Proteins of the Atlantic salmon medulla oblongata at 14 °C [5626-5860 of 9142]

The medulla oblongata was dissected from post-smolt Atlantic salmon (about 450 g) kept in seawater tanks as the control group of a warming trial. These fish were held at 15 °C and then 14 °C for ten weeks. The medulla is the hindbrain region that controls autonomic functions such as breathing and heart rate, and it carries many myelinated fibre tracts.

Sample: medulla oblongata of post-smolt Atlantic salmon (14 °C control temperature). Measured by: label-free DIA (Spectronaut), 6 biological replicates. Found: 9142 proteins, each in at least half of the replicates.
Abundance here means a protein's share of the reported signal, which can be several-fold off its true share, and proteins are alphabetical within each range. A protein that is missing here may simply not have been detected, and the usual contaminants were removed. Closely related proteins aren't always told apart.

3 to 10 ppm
AMPD3 (AMP deaminase); angptl3 (Angiopoietin-related protein 3); ANR29 (Ankyrin repeat domain-containing protein 29); ARCH (Protein archease); atl1 (Atlastin-1); AUP1 (Ancient ubiquitous protein 1); c8a (Complement component C8 alpha chain); ccdc25 (Coiled-coil domain-containing protein 25); CHCH6 (Coiled-coil-helix-coiled-coil-helix domain-containing protein 6).
chga (Chromogranin-A isoform X1); CLUS (Clusterin); cpne4 (Copine-4 isoform X1); crbn (Protein cereblon); CTL2B (CTLA-2-beta); cutc (Copper homeostasis protein cutC homolog); DCUP (Uroporphyrinogen decarboxylase); dhx29 (ATP-dependent RNA helicase DHX29); djc16 (DnaJ homolog subfamily C member 16).
dlg2 (Disks large homolog 2 isoform X1); dpy19l3 (Probable C-mannosyltransferase DPY19L3 isoform X1); eif5b (Eukaryotic translation initiation factor 5B); fen1 (Flap endonuclease 1); fstl1 (Follistatin-related protein 1); GMFG (Glia maturation factor); GNA13 (Guanine nucleotide-binding protein alpha-13 subunit); gpn1 (GPN-loop GTPase); gucy1b3 (guanylate cyclase).
H1 (Histone H1); HEM2 (Delta-aminolevulinic acid dehydratase); HNRDL (Heterogeneous nuclear ribonucleoprotein D-like); hs1bp3 (HCLS1-binding protein 3); igbp1 (Immunoglobulin-binding protein 1); LAP2B (Lamina-associated polypeptide 2, isoforms beta/gamma); ldah (Lipid droplet-associated hydrolase); LOC100194627 (Transcription factor BTF3); LOC100194644 (Phosphoglycerate mutase).
LOC100286407 (Alkaline phosphatase); LOC106560285 (Nucleoprotein TPR); LOC106560824 (Enhancer of mRNA-decapping protein 4); LOC106560984 (SRSF protein kinase 2-like isoform X2); LOC106560994 (Protein MON2 homolog); LOC106561002 (Mixed lineage kinase domain-like protein); LOC106561448 (Engulfment and cell motility protein 3-like isoform X1); LOC106562065 (Embryonic polyadenylate-binding protein 2-B-like isoform X1); LOC106562596 (Rabphilin-3A-like isoform X1).
LOC106563104 (EH domain-binding protein 1-like); LOC106563451 (Signal-induced proliferation-associated protein 1-like isoform X1); LOC106564193 (Calmodulin-regulated spectrin-associated protein 3-like); LOC106564201 (Trichohyalin-like isoform X1); LOC106564242 (GTPase IMAP family member 7-like); LOC106564343 (protein-serine/threonine phosphatase); LOC106564386 (Parvalbumin); LOC106565100 (Pleckstrin homology domain-containing family A member 6-like isoform X1); LOC106565596 (Methyltransferase-like protein 7A).
LOC106565755 (CaM kinase-like vesicle-associated protein); LOC106565810 (Carbonic anhydrase); LOC106565887 (Eukaryotic translation initiation factor 4 gamma 3-like isoform X1); LOC106566514 (Ankyrin-1-like isoform X1); LOC106566758 (Cat eye syndrome critical region protein 5-like); LOC106566890 (Plexin-A1-like isoform X1); LOC106567158 (Plexin-A2-like); LOC106567533 (Protein transport protein Sec24A-like); LOC106567639 (Zinc finger protein ZPR1-like).
LOC106567722 (Centromere/kinetochore protein zw10 homolog); LOC106567848 (Glutamate receptor); LOC106567935 (Spectrin beta chain, non-erythrocytic 4-like); LOC106567941 (Uncharacterized protein isoform X1); LOC106568034 (Connector enhancer of kinase suppressor of ras 2-like); LOC106568312 (Membrane-associated phosphatidylinositol transfer protein 2-like); LOC106568336 (Soluble lamin-associated protein of 75 kDa-like isoform X1); LOC106568348 (Guanine nucleotide-binding protein G(Q) subunit alpha-like); LOC106568459 (UV excision repair protein RAD23).
LOC106568818 (Noelin-like isoform X1); LOC106568853 (Glypican-5-like isoform X1); LOC106569180 (Oxysterol-binding protein); LOC106569212 (Cytochrome c oxidase assembly factor 1 homolog); LOC106569427 (Protein arginine N-methyltransferase 5); LOC106569526 (Protein unc-13 homolog A-like isoform X1); LOC106570109 (Pre-B-cell leukemia transcription factor-interacting protein 1-like isoform X1); LOC106570309 (Glucocorticoid-induced transcript 1 protein-like isoform X1); LOC106570363 (Enhancer of filamentation 1-like).
LOC106570406 (Cilia- and flagella-associated protein 20 isoform X1); LOC106570801 (Calcium/calmodulin-dependent protein kinase type II subunit beta-like); LOC106570844 (Aminopeptidase); LOC106571224 (Protein FAM177A1-like isoform X1); LOC106571245 (Rab-like protein 6 isoform X2); LOC106571276 (Heterogeneous nuclear ribonucleoprotein Q-like isoform X1); LOC106571319 (Laminin subunit alpha-4-like isoform X1); LOC106571351 (Syntaxin-7-like); LOC106571592 (WD repeat-containing protein 20-like).
LOC106571901 (Nuclear pore membrane glycoprotein 210-like); LOC106571990 (Leucine-rich repeat-containing protein 47-like); LOC106573307 (Early endosome antigen 1-like isoform X1); LOC106573453 (Metabotropic glutamate receptor 3); LOC106573662 (E3 ubiquitin-protein ligase); LOC106573861 (Serine/arginine-rich splicing factor 11-like); LOC106574129 (Protein phosphatase inhibitor 2-like); LOC106574230 (WD repeat, SAM and U-box domain-containing protein 1); LOC106574282 (CCR4-NOT transcription complex subunit 9).
LOC106574566 (Phospholipase); LOC106575478 (Mitotic checkpoint protein BUB3 isoform X1); LOC106576215 (CUGBP Elav-like family member 2 isoform X1); LOC106576421 (Tubby-like protein); LOC106576580 (Ubiquitin-like modifier-activating enzyme 6); LOC106576820 (Sphingosine-1-phosphate lyase 1-like); LOC106577492 (GrpE protein homolog); LOC106577647 (DnaJ homolog subfamily C member 3-like); LOC106577844 (Phosphatidylinositol 3-kinase catalytic subunit type 3).
LOC106578075 (Docking protein 1b); LOC106578162 (ATP-binding cassette sub-family G member 2-like); LOC106578219 (Coiled-coil domain-containing protein 171-like); LOC106578299 (Leucine-rich repeat-containing protein 4B-like); LOC106578586 (Cytochrome b5-like); LOC106578677 (Arf-GAP with SH3 domain, ANK repeat and PH domain-containing protein 1-like isoform X1); LOC106579455 (non-specific protein-tyrosine kinase); LOC106580096 (Small G protein signaling modulator 1-like isoform X1); LOC106580371 (Rho guanine nucleotide exchange factor 2-like isoform X1).
LOC106580868 (Kinesin light chain); LOC106581263 (A-kinase anchor protein 1, mitochondrial-like); LOC106581407 (Ragulator complex protein LAMTOR1); LOC106581879 (phosphatidylinositol-3,4-bisphosphate 4-phosphatase); LOC106582148 (Cystathionine beta-synthase); LOC106582508 (DnaJ homolog subfamily B member 6-like); LOC106582912 (Cadherin-4-like isoform X1); LOC106583045 (MAP7 domain-containing protein 1-like isoform X1); LOC106583158 (Extended synaptotagmin-1-like isoform X1).
LOC106583355 (Peroxisomal targeting signal 1 receptor-like isoform X1); LOC106583950 (Tyrosine-protein kinase receptor); LOC106584104 (Protein furry homolog-like isoform X1); LOC106584119 (WD repeat-containing protein 26-like isoform X1); LOC106584131 (GTP-binding protein REM 2-like isoform X1); LOC106584282 (Protein zyg-11 homolog isoform X1); LOC106585071 (Proliferating cell nuclear antigen); LOC106585136 (VIP36-like protein isoform X1); LOC106585415 (Keratin, type I cytoskeletal 18-like isoform X1).
LOC106585953 (WD repeat and FYVE domain-containing protein 3-like); LOC106586393 (Voltage-dependent L-type calcium channel subunit beta-4-like isoform X1); LOC106586420 (Sterol 26-hydroxylase, mitochondrial-like); LOC106586424 (Translin); LOC106586504 (Neuroligin-4, X-linked-like isoform X1); LOC106587257 (Paraplegin-like isoform X1); LOC106588873 (Insulin-like growth factor 2 mRNA-binding protein 3); LOC106589018 (Target of Myb protein 1-like isoform X1); LOC106589436 (MICAL-like protein 1 isoform X1).
LOC106589665 (Paralemmin-3-like); LOC106589699 (Ras-related protein Rab-3); LOC106589814 (1-acyl-sn-glycerol-3-phosphate acyltransferase epsilon-like); LOC106589959 (Calpain-2 catalytic subunit-like); LOC106590251 (protein disulfide-isomerase); LOC106590368 (Clavesin-1-like); LOC106590440 (Mycophenolic acid acyl-glucuronide esterase, mitochondrial-like); LOC106591157 (Protein kinase C epsilon type-like); LOC106592095 (NACHT, LRR and PYD domains-containing protein 1-like).
LOC106592649 (WD repeat-containing protein 88-like isoform X1); LOC106592674 (Zinc finger protein 330); LOC106592866 (Ankyrin-2-like); LOC106593359 (Leucine-rich repeat-containing protein 4C-like); LOC106593566 (Tripartite motif-containing protein 16-like); LOC106593730 (Ryanodine receptor 2-like); LOC106593922 (2-hydroxyacid dehydrogenase SE_1879); LOC106594871 (ATP-binding cassette sub-family B member 7, mitochondrial-like); LOC106595255 (Noelin-2-like).
LOC106595368 (UPF0585 protein C16orf13 homolog A-like); LOC106597569 (Protein 4.1 homolog); LOC106599036 (Mitochondrial import inner membrane translocase subunit TIM44); LOC106599122 (Uncharacterized protein si:ch211-153l6.6 isoform X1); LOC106599719 (Desmoplakin-like); LOC106600494 (Methionine aminopeptidase); LOC106600844 (Coatomer subunit zeta); LOC106600983 (Tectonin beta-propeller repeat-containing protein 2-like isoform X1); LOC106601252 (Histone deacetylase).
LOC106601275 (Retinol dehydrogenase 8-like); LOC106601280 (Cdc42-interacting protein 4 homolog isoform X1); LOC106601605 (RNA helicase); LOC106601680 (Nucleus accumbens-associated protein 1-like); LOC106601683 (Ankyrin repeat domain-containing protein 40-like); LOC106601830 (Tectonin beta-propeller repeat-containing protein 1-like); LOC106602056 (mannosyl-glycoprotein endo-beta-N-acetylglucosaminidase); LOC106602508 (Uncharacterized protein isoform X2); LOC106603262 (Protocadherin-1-like isoform X1).
LOC106603525 (Coxsackievirus and adenovirus receptor homolog); LOC106603692 (non-specific serine/threonine protein kinase); LOC106604253 (UDP-N-acetylglucosamine--peptide N-acetylglucosaminyltransferase 110 kDa subunit); LOC106604458 (Cytochrome c oxidase assembly protein COX15 homolog); LOC106605059 (Eukaryotic translation initiation factor 3 subunit E); LOC106606230 (Rho GDP-dissociation inhibitor 2-like); LOC106606516 (Glycerophosphodiester phosphodiesterase 1-like); LOC106607018 (Acyl-coenzyme A thioesterase 6); LOC106607096 (WW domain-binding protein 11-like).
LOC106607206 (Hemicentin-1-like isoform X1); LOC106607513 (Sterile alpha motif domain-containing protein 14-like isoform X1); LOC106607797 (Plasminogen); LOC106607970 (Sorting nexin-3-like); LOC106608140 (MAM domain-containing glycosylphosphatidylinositol anchor protein 2-like isoform X1); LOC106608160 (Acyl-coenzyme A thioesterase 1-like); LOC106608213 (Gephyrin-like isoform X1); LOC106608645 (Tripartite motif-containing protein 16-like isoform X1); LOC106609365 (Serine/threonine-protein phosphatase 6 regulatory subunit 2-like isoform X1).
LOC106610186 (Lipopolysaccharide-responsive and beige-like anchor protein); LOC106610555 (Protocadherin-7-like); LOC106611323 (Nesprin-1-like isoform X1); LOC106611356 (Thioredoxin-related transmembrane protein 1-like); LOC106611481 (E3 ubiquitin-protein ligase TRIM9-like); LOC106611629 (Signal recognition particle subunit SRP72); LOC106612364 (Protein IWS1 homolog isoform X1); LOC106612595 (Neurofilament heavy polypeptide-like isoform X1); LOC106612788 (Fructose-bisphosphate aldolase).
LOC106613295 (Annexin); LOC106613619 (WD repeat-containing protein 18); LOC106613944 (Protein-glutamine gamma-glutamyltransferase K-like); lrsam1 (E3 ubiquitin-protein ligase LRSAM1); LSM8 (U6 snRNA-associated Sm-like protein LSm8); LYPA1 (palmitoyl-protein hydrolase); METL9 (Methyltransferase-like protein 9); mrpl3 (39S ribosomal protein L3, mitochondrial); nlrx1 (NLR family member X1 isoform X1).
nrf1 (Nuclear respiratory factor 1 isoform X5); NTAN1 (N-terminal asparagine amidohydrolase); PCBP2 (Poly(RC)-binding protein 2); PEF1 (Peflin); plekhg1 (Pleckstrin homology domain-containing family G member 1 isoform X1); PYRG1 (CTP synthase); rexo2 (Oligoribonuclease, mitochondrial); rin3 (Ras and Rab interactor 3); RL28 (60S ribosomal protein L28).
robo1 (Roundabout homolog 1); RPAB1 (DNA-directed RNA polymerase II subunit E); ryr1 (Ryanodine receptor 1 isoform X1); scyl2 (SCY1-like protein 2 isoform X1); slit1 (Slit homolog 1 protein isoform X1); smad5 (Mothers against decapentaplegic homolog); snx5 (Sorting nexin); TM9S2 (Transmembrane 9 superfamily member); vil1 (Villin-1).
WDR82 (WD repeat-containing protein 82).